**Caenorhabditis elegans CELE_Y77E11A.7, SET domain-containing protein**

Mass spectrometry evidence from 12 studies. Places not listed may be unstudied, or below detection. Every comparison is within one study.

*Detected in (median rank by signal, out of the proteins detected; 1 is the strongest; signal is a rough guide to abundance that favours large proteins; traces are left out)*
  whole organism | rank 2000 of 5200 (2 studies, 1000 to 3100)
  young adult | rank 2700 of 5400 (1 study)
  whole body | rank 2900 of 5200 (2 studies, 2500 to 3300)
  whole animal | rank 3100 of 5000 (3 studies, 3000 to 3500)

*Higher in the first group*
  day 6 vs day 0, wild type [insoluble protein aggregates from Caenorhabditis elegans]: 3.6x (n=3)
  ufd-3 mutant vs wild type [whole Caenorhabditis elegans worms]: 1.9x (n=3)
  200 µg/mL silica nanoparticles vs water mock control [whole 4-day-old adult Caenorhabditis elegans EG1285 unc-47p::GFP GABAergic reporter worms]: 1.8x (n=6)

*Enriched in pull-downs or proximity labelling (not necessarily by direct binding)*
  DAF-16::TurboID pull-down vs control line pull-down, wild-type background [streptavidin pull-downs of biotinylated proteins from whole Caenorhabditis elegans animals]: quantified only in DAF-16 wild type (n=3)
  DAF-16::TurboID pull-down in daf-2(e1370) vs control line pull-down [streptavidin pull-downs of biotinylated proteins from whole Caenorhabditis elegans animals]: quantified only in DAF-16 daf-2 (n=3)
  Sip1 pull-down vs pre-immune serum control, at 20 °C [antiserum co-immunoprecipitations from lysate of mixed-stage Caenorhabditis elegans worms]: 3.4x (n=3)